**Pseudomonas aeruginosa fumarylacetoacetase (fahA)**

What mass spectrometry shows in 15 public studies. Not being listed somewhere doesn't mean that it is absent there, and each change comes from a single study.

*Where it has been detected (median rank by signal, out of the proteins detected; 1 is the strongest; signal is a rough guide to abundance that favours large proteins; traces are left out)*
* pellicle biofilm; rank 31 of 1800 (1 study)
* cultured cells; rank 160 of 2900 (12 studies, middle half 94 to 300)
* cultured cells (Pseudomonas aeruginosa with Pseudomonas phage phiKZ); rank 810 of 3000 (2 studies, 690 to 930)
* cultured cells (Pseudomonas aeruginosa with Pseudomonas phage WCHPA-P1); rank 1700 of 3400 (1 study)

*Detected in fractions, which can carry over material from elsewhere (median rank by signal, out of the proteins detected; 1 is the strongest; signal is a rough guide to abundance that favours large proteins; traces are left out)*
* cultured cells, soluble fraction; rank 620 of 2200 (1 study)

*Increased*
* hydrogen peroxide (2 h) vs untreated 2 h control, in Pseudomonas aeruginosa clinical isolate LESB58 grown in cation-adjusted Mueller-Hinton broth: 2.1-fold (n=4)

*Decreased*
* carbenicillin (4 h) vs untreated 4 h control, in Pseudomonas aeruginosa clinical isolate LESB58 grown in cation-adjusted Mueller-Hinton broth: 2.1-fold (n=4)
* oxaborole-resistant mutant 10 vs wild type, in Pseudomonas aeruginosa cultured in LB medium to early stationary phase: 1.6-fold (n=4)
* oxaborole-resistant mutant 11 vs wild type, in Pseudomonas aeruginosa cultured in LB medium to early stationary phase: 1.6-fold (n=4)
* nutrient-replete growth vs 48 h nitrogen starvation, in Pseudomonas aeruginosa UCBPP-PA14 cells in MOPS minimal medium: 8.5-fold (n=4)